Pdxdc1 Pyridoxal-dependent decarboxylase domain-containing protein 1, Cricetulus griseus

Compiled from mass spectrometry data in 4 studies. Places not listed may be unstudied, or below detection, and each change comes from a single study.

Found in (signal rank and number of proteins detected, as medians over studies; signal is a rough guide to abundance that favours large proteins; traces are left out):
CHO-K1 cells: rank 720 of 3700 (4 studies, 380 to 1400)
CHO-K1GS cells: rank 890 of 4700 (1 study)

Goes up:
stationary phase (168 h) vs exponential growth phase (96 h), in non-antibody-producing CHO-K1GS cells grown in shake-flask culture: 1.7× (n=4)

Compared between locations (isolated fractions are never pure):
small extracellular vesicles vs microvesicles, late death phase, in Cricetulus griseus CHO-K1 cells: quantified only in MV late death (n=2)